== TPS22 – Terpenoid synthase 22 in Arabidopsis thaliana [Q9LQ27] ==

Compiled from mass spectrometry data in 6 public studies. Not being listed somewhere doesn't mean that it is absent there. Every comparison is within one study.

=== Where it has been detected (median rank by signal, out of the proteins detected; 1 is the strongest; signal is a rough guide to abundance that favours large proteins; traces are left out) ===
* root	rank 3300 of 7100 (4 studies, 2100 to 5000)

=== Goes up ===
* nitrogen starvation vs control with nitrogen, in Arabidopsis thaliana Col-0 plants: 1.7x (n=4)
* nitrogen starvation vs control with nitrogen, in atg5 knockout, in Arabidopsis thaliana plants: 2.7x (n=4)
* nitrogen starvation vs control with nitrogen, in atg7 knockout, in Arabidopsis thaliana plants: 2x (n=4)

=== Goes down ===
* Cvi-0 vs Col-0, imbibed seeds, polysomal fraction, in seeds of Arabidopsis thaliana accession Cvi-0 vs seeds of Arabidopsis thaliana accession Col-0: 2.5x (n=3)